**Capza2 – F-actin-capping protein subunit alpha-2 in Mus musculus [P47754] (entries 1 to 280 of 561)**

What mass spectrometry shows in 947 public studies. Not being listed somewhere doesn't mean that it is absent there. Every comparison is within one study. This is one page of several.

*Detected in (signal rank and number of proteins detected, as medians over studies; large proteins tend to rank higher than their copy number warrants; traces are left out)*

  spinal cord macrophages — #58 of 8400 (1 study)
  liver-recruited macrophages — #57 of 4600 (1 study)
  cultured microglia — #88 of 7000 (1 study)
  peritoneal macrophages — #100 of 6800 (1 study)
  kidney glomerulus — #130 of 8800 (1 study)
  splenic red pulp macrophages — #110 of 6400 (1 study)
  macrophages — #110 of 5500 (2 studies, 94 to 140)
  nucleus pulposus — #110 of 4300 (1 study)
  microglia — #140 of 5600 (10 studies, middle half 120 to 180)
  MutuDC cells — #160 of 6400 (1 study)
  midbrain — #160 of 5100 (1 study)
  activated T cells — #110 of 2300 (1 study)
  hippocampal CA pyramidal cell layer — #150 of 3800 (1 study)
  dentate gyrus granule cell layer — #160 of 3700 (1 study)
  alveolar macrophages — #180 of 4000 (1 study)
  quadriceps muscle — #150 of 3100 (3 studies, 140 to 190)
  dorsal root ganglion macrophages — #120 of 1900 (1 study)
  glomeruli — #280 of 9700 (1 study)
  γδT17 cells — #230 of 6100 (1 study)
  hippocampal neurons — #250 of 7300 (2 studies, 200 to 300)
  gastrocnemius muscle — #150 of 2300 (8 studies, middle half 130 to 160)
  pericytes — #220 of 5000 (1 study)
  3T3-L1 adipocytes — #180 of 3000 (1 study)
  gonadal white adipocytes — #290 of 7600 (1 study)
  tibialis anterior muscle — #150 of 1900 (4 studies, 110 to 220)
  hippocampus — #210 of 4100 (49 studies, middle half 160 to 320)
  AML cells — #250 of 5600 (1 study)
  mesangial cells — #200 of 3500 (1 study)
  mixed forebrain culture — #200 of 3300 (1 study)
  J774A.1 cells — #270 of 5900 (1 study)
  large intestine — #310 of 7300 (1 study)
  blood myeloid cells — #280 of 6000 (1 study)
  liver endothelial cells — #230 of 4100 (1 study)
  Hoxb8-derived macrophages — #260 of 5100 (2 studies, 180 to 340)
  glomerulus — #240 of 4200 (5 studies, 190 to 1500)
  bone marrow-derived macrophages — #230 of 3600 (13 studies, middle half 200 to 320)
  aortic root — #190 of 2400 (1 study)
  bone marrow-derived dendritic cells — #210 of 2900 (2 studies, 150 to 260)
  intestinal dendritic cells — #93 of 580 (1 study)
  cortico-hippocampal neurons — #240 of 3800 (1 study)
  activated B cells — #350 of 7800 (2 studies, 320 to 370)
  hippocampal slice culture — #170 of 1800 (1 study)
  spleen — #310 of 6100 (13 studies, middle half 220 to 480)
  triceps brachii muscle — #180 of 2000 (1 study)
  cortex — #240 of 3400 (4 studies, 200 to 290)
  superior mesenteric artery — #200 of 2400 (1 study)
  cytotoxic T cells — #340 of 6600 (5 studies, 190 to 580)
  bone marrow-derived macrophages (Mus musculus with Mycobacterium avium) — #200 of 2100 (1 study)
  extensor digitorum longus muscle — #250 of 3400 (2 studies, 240 to 260)
  natural killer cells — #290 of 4600 (2 studies, 250 to 340)
  B cells — #340 of 6000 (3 studies, 320 to 1300)
  bone marrow-derived dendritic cells (Mus musculus with Murine coronavirus) — #220 of 2600 (1 study)
  pancreatic cancer cells — #370 of 7100 (1 study)
  spleen T cells — #260 of 3300 (1 study)
  subcutaneous white adipose tissue — #350 of 6100 (3 studies, 200 to 420)
  thymus — #400 of 7800 (3 studies, 240 to 810)
  left ventricle — #310 of 4700 (6 studies, 250 to 870)
  gonadal adipose tissue — #370 of 6400 (1 study)
  astrocytes — #380 of 6800 (2 studies, 200 to 570)
  muscle — #280 of 3500 (3 studies, 240 to 330)
  skeletal muscle fibers — #180 of 1500 (3 studies, 150 to 180)
  ovary — #390 of 6900 (2 studies, 330 to 450)
  lung fibroblasts — #400 of 7100 (1 study)
  preMegE bone marrow progenitors — #310 of 4200 (1 study)
  peritoneal exudate cells — #330 of 4700 (1 study)
  subcutaneous adipose tissue — #390 of 6200 (2 studies, 240 to 540)
  BV-2 cells — #380 of 6000 (5 studies, 240 to 1400)
  right atrium — #370 of 5500 (2 studies, 210 to 530)
  stomach — #440 of 7700 (3 studies, 420 to 540)
  motor cortex — #230 of 2100 (1 study)
  corpus callosum — #360 of 5100 (2 studies, 280 to 440)
  spleen B cells — #380 of 5900 (2 studies, 350 to 420)
  hippocampal graft (Homo sapiens with Mus musculus) — #440 of 7600 (1 study)
  glomerular endothelial cells — #320 of 4000 (1 study)
  calvarial osteoblasts — #350 of 4800 (1 study)
  frontal cortex — #340 of 4200 (3 studies, 180 to 500)
  brain — #340 of 4400 (47 studies, middle half 270 to 540)
  skeletal muscle — #290 of 3200 (16 studies, middle half 170 to 410)
  splenic CD4+ T cells — #210 of 1700 (1 study)
  cochlea — #190 of 1300 (1 study)
  Ba/F3 cells — #370 of 4900 (3 studies, 330 to 710)
  brain endothelial cells — #300 of 3100 (7 studies, 240 to 930)
  podocytes — #390 of 5500 (2 studies, 160 to 620)
  lung — #380 of 5000 (22 studies, middle half 240 to 520)
  bone marrow pro/pre-B cells — #350 of 4200 (1 study)
  T-cell blasts — #350 of 4100 (1 study)
  neuroblastoma tumor — #490 of 8200 (2 studies, 350 to 640)
  jejunum — #400 of 5400 (3 studies, 220 to 1200)
  Hepa 1-6 cells — #430 of 6100 (2 studies, 310 to 550)
  brainstem — #390 of 5000 (2 studies, 360 to 420)
  cerebral cortex — #370 of 4400 (16 studies, middle half 290 to 520)
  osteoclasts — #330 of 3400 (1 study)
  peritoneal mast cells — #390 of 4700 (1 study)
  caudate putamen — #220 of 1500 (1 study)
  middle cerebral artery — #190 of 1100 (1 study)
  left atrium — #420 of 5300 (2 studies, 210 to 620)
  kidney abscess (Mus musculus with Staphylococcus aureus) — #260 of 2100 (1 study)
  small intestine — #450 of 6000 (2 studies, 310 to 580)
  muscle-tendon junction — #340 of 3400 (1 study)
  blood progenitor cells — #530 of 8300 (1 study)
  thoracic aorta — #390 of 4400 (2 studies, 250 to 520)
  marginal zone B cells — #410 of 4900 (1 study)
  splenic marginal zone B cells — #410 of 4900 (1 study)
  striatum — #400 of 4700 (11 studies, middle half 280 to 420)
  primary neurons — #420 of 5000 (2 studies, 300 to 540)
  cerebellum — #360 of 3500 (12 studies, middle half 300 to 460)
  muscle stem cells — #460 of 5900 (2 studies, 360 to 560)
  germinal vesicle oocytes — #370 of 3800 (2 studies, 200 to 540)
  right ventricle — #420 of 4800 (4 studies, 250 to 700)
  cancer-associated fibroblasts — #460 of 5500 (1 study)
  C2C12 cells — #480 of 6100 (2 studies, 290 to 660)
  forearm bone — #490 of 6400 (1 study)
  bone marrow inflammatory monocytes — #500 of 6700 (1 study)
  olfactory bulb — #370 of 3600 (3 studies, 340 to 470)
  monocytic MDSCs — #270 of 1900 (1 study)
  calvaria — #420 of 4600 (1 study)
  preCFU-E bone marrow progenitors — #420 of 4400 (1 study)
  lung neutrophils — #400 of 4000 (2 studies, 140 to 650)
  hematopoietic stem cells — #250 of 1500 (3 studies, 200 to 630)
  cortical GFP-negative cells — #400 of 3900 (2 studies, 280 to 530)
  dentate gyrus — #390 of 3800 (2 studies, 240 to 550)
  cortical thymic epithelial cells — #350 of 2900 (1 study)
  soleus muscle — #340 of 2700 (9 studies, middle half 310 to 440)
  cecum — #420 of 4200 (1 study)
  intestinal smooth muscle — #200 of 960 (1 study)
  Hoxb8-derived neutrophils — #410 of 3900 (1 study)
  CD4+ T cells — #520 of 6100 (9 studies, middle half 340 to 1000)
  nucleus accumbens — #280 of 1700 (4 studies, 200 to 350)
  lung adenocarcinoma cells — #500 of 5500 (1 study)
  hematopoietic progenitor cells — #560 of 6600 (1 study)
  epididymal white adipose tissue — #480 of 4800 (5 studies, 240 to 1100)
  Pfa1 cells — #440 of 4100 (1 study)
  pre-B cells — #380 of 3000 (2 studies, 140 to 610)
  visceral adipose tissue — #550 of 6300 (2 studies, 190 to 910)
  aorta — #360 of 2800 (6 studies, 250 to 2200)
  hypothalamus — #430 of 3900 (9 studies, middle half 380 to 520)
  pelvis — #540 of 6100 (1 study)
  Paneth cells — #470 of 4600 (1 study)
  C2C12 myotubes — #430 of 3700 (4 studies, 370 to 590)
  spinal cord — #400 of 3300 (6 studies, 270 to 560)
  cortical neurons — #490 of 4900 (9 studies, middle half 440 to 740)
  CD8+ T cells — #570 of 6500 (15 studies, middle half 390 to 720)
  renal proximal tubule cells — #320 of 2000 (1 study)
  bone marrow monocytes — #460 of 4100 (1 study)
  immortalized bone marrow-derived macrophages — #480 of 4400 (5 studies, 400 to 530)
  circle of Willis — #450 of 4000 (1 study)
  RAW264.7 cells (Mus musculus with Streptococcus suis) — #380 of 2800 (1 study)
  thalamus — #520 of 5200 (2 studies, 270 to 770)
  saliva — #380 of 2700 (1 study)
  colon — #420 of 3300 (12 studies, middle half 300 to 470)
  bone marrow — #380 of 2600 (5 studies, 220 to 430)
  ventral mesencephalon — #280 of 1500 (1 study)
  intestinal epithelial cells — #620 of 7300 (1 study)
  neural progenitor cells — #360 of 2400 (3 studies, 220 to 500)
  ML-1 cells — #610 of 7000 (1 study)
  hepatocellular carcinoma tumor — #240 of 1100 (1 study)
  medial forebrain bundle — #280 of 1500 (1 study)
  blood basophils — #450 of 3700 (1 study)
  bone marrow neutrophils — #450 of 3700 (4 studies, 220 to 490)
  pancreatic epithelial cells — #550 of 5400 (1 study)
  Paneth cells (Mus musculus with Salmonella enterica) — #510 of 4600 (1 study)
  paw skin — #620 of 6900 (2 studies, 570 to 680)
  femur — #460 of 3700 (2 studies, 390 to 530)
  forebrain — #520 of 4700 (2 studies, 220 to 810)
  abscess interface (Mus musculus with Staphylococcus aureus) — #350 of 2200 (1 study)
  MEF cells — #540 of 5100 (1 study)
  pancreatic ductal adenocarcinoma xenograft (Homo sapiens with Mus musculus) — #400 of 2800 (1 study)
  TtT/GF cells — #340 of 2000 (1 study)
  tenocytes — #600 of 6200 (1 study)
  diaphragm — #600 of 6100 (1 study)
  immortalized macrophages — #450 of 3400 (2 studies, 420 to 490)
  iKras PDAC cells — #560 of 5100 (1 study)
  lung tumor — #550 of 5000 (2 studies, 530 to 580)
  fetal liver HSPCs — #480 of 3800 (1 study)
  Neuro-2a cells — #570 of 5200 (4 studies, 270 to 850)
  retina — #440 of 3100 (13 studies, middle half 360 to 580)
  blastocyst — #520 of 4300 (4 studies, 290 to 1400)
  peripheral nerve — #430 of 2900 (1 study)
  small mesenteric artery — #260 of 1100 (1 study)
  retinal progenitor cells — #550 of 4700 (1 study)
  IMG microglial cells — #700 of 7700 (2 studies, 460 to 950)
  NCU10K cells — #480 of 3600 (1 study)
  prefrontal cortex — #600 of 5600 (4 studies, 280 to 840)
  CLU177 cells — #530 of 4100 (1 study)
  skeletal muscle endothelial cells — #240 of 810 (1 study)
  embryonic fibroblasts — #580 of 4800 (26 studies, middle half 480 to 790)
  lung endothelial cells — #250 of 900 (1 study)
  back skin — #510 of 3600 (1 study)
  lymph node fibroblastic reticular cells — #450 of 2800 (1 study)
  sciatic nerve — #640 of 5500 (6 studies, 440 to 850)
  Purkinje cells — #440 of 2600 (1 study)
  carotid artery — #150 of 300 (1 study)
  heart — #510 of 3400 (37 studies, middle half 360 to 710)
  Pfa1 embryonic fibroblasts — #380 of 1900 (1 study)
  tail tendon — #420 of 2300 (1 study)
  Hoxb8 progenitor cells — #610 of 4800 (1 study)
  cultured hippocampal neurons — #590 of 4400 (1 study)
  prostate — #490 of 3100 (2 studies, 470 to 510)
  pancreas — #740 of 7000 (3 studies, 680 to 910)
  tear fluid — #320 of 1300 (2 studies, 280 to 370)
  leukemia stem cells — #700 of 6100 (2 studies, 570 to 840)
  LSK hematopoietic stem and progenitor cells — #350 of 1500 (1 study)
  ileum — #360 of 1600 (3 studies, 260 to 950)
  liver sinusoidal endothelial cells — #730 of 6500 (1 study)
  pancreatic beta cells — #470 of 2700 (2 studies, 300 to 650)
  heart left ventricle — #460 of 2500 (6 studies, 260 to 840)
  kidney medullary cells — #600 of 4200 (1 study)
  plantaris muscle — #160 of 300 (1 study)
  medial prefrontal cortex — #460 of 2400 (1 study)
  naive CD8+ T cells — #640 of 4700 (2 studies, 340 to 950)
  heart endothelial cells — #270 of 820 (1 study)
  mammary tumor cells — #500 of 2800 (2 studies, 360 to 630)
  intestinal crypts — #580 of 3800 (2 studies, 330 to 840)
  periodontal ligament — #210 of 500 (1 study)
  RAW264.7 cells — #590 of 3800 (6 studies, 200 to 700)
  kidney tubules — #750 of 6100 (2 studies, 700 to 790)
  reprogrammed hepatocytes — #600 of 3800 (1 study)
  intestinal villus — #310 of 1000 (1 study)
  small cell lung cancer cells — #740 of 5700 (1 study)
  intestine — #760 of 6000 (4 studies, 280 to 1400)
  neural retina — #780 of 6200 (2 studies, 560 to 990)
  pluripotent stem cells — #820 of 7000 (1 study)
  spinal cord stem cell cultures — #690 of 4900 (1 study)
  suprachiasmatic nucleus — #380 of 1500 (1 study)
  bronchoalveolar lavage fluid — #430 of 1900 (2 studies, 280 to 580)
  activated CD4+ T cells — #680 of 4600 (2 studies, 550 to 810)
  ileum (Mus musculus with Schistosoma mansoni) — #330 of 1100 (1 study)
  heart infarct border zone — #540 of 2900 (1 study)
  intestinal organoids — #680 of 4600 (3 studies, 470 to 730)
  dorsal root ganglion — #900 of 7900 (3 studies, 730 to 1400)
  colon epithelial cells — #700 of 4700 (5 studies, 420 to 2400)
  synovial fluid — #450 of 2000 (1 study)
  naive CD4+ T cells — #610 of 3500 (4 studies, 520 to 800)
  Y1 cells — #610 of 3400 (1 study)
  forepaw — #620 of 3500 (1 study)
  flexor digitorum brevis muscle — #430 of 1700 (1 study)
  tendon — #570 of 3000 (2 studies, 410 to 730)
  gastruloids — #750 of 5000 (1 study)
  embryo head — #910 of 7400 (1 study)
  lineage-negative bone marrow cells — #680 of 4000 (1 study)
  preosteoclasts — #800 of 5600 (1 study)
  cortical cultures — #700 of 4200 (1 study)
  C2C12 myoblasts — #450 of 1700 (1 study)
  embryonic stem cells — #770 of 5000 (25 studies, middle half 670 to 980)
  cortical cultures (Mus musculus with Human alphaherpesvirus 1) — #700 of 4100 (1 study)
  primary myoblasts — #780 of 5000 (2 studies, 470 to 1100)
  neural stem cells — #660 of 3600 (4 studies, 530 to 760)
  2-cell embryo — #480 of 1800 (2 studies, 460 to 490)
  pancreatic islets — #840 of 5700 (6 studies, 640 to 960)
  cardiomyocytes — #470 of 1800 (3 studies, 260 to 920)
  cortical neurons (Mus musculus with West Nile virus) — #770 of 4800 (1 study)
  granulosa cells — #630 of 3200 (1 study)
  B16-F10 cells — #960 of 7400 (1 study)
  MIN6 cells — #840 of 5600 (2 studies, 420 to 1300)
  MPC3 cells — #570 of 2500 (1 study)
  NIH-3T3 cells — #770 of 4600 (8 studies, middle half 670 to 1100)
  BMA3.1A7 cells — #840 of 5500 (1 study)
  activated splenocytes — #810 of 5000 (1 study)
  skin — #590 of 2600 (4 studies, 480 to 740)
  bEnd.3 cells — #840 of 5300 (2 studies, 630 to 1100)
  embryonic cerebral cortex — #910 of 6200 (2 studies, 700 to 1100)
  1-cell embryo — #520 of 2000 (2 studies, 510 to 530)
  hepatocytes — #730 of 3900 (5 studies, 300 to 2100)
  brown adipose tissue — #720 of 3800 (12 studies, middle half 580 to 820)
  lymph node T cells — #990 of 7000 (1 study)
  forebrain excitatory neurons — #810 of 4700 (1 study)
  AML12 cells — #760 of 4100 (3 studies, 640 to 820)
  T cells — #840 of 5100 (4 studies, 280 to 1400)
  kidney cortex — #490 of 1700 (2 studies, 440 to 550)
  aortic arch — #490 of 1700 (3 studies, 180 to 530)
  small intestine epithelium — #780 of 4200 (2 studies, 380 to 1200)
  muscle satellite cells — #620 of 2700 (1 study)
  CT26 cells — #560 of 2100 (1 study)
  kidney — #850 of 4800 (26 studies, middle half 660 to 990)
  somites — #1100 of 7500 (1 study)
  posterior presomitic mesoderm — #1100 of 7400 (1 study)
  gastric epithelial cells — #820 of 4400 (1 study)
  kidney (Mus musculus with Mouse kidney parvovirus) — #570 of 2100 (1 study)
  spermatocytes — #1000 of 7000 (1 study)
  LM3 cells — #950 of 5800 (1 study)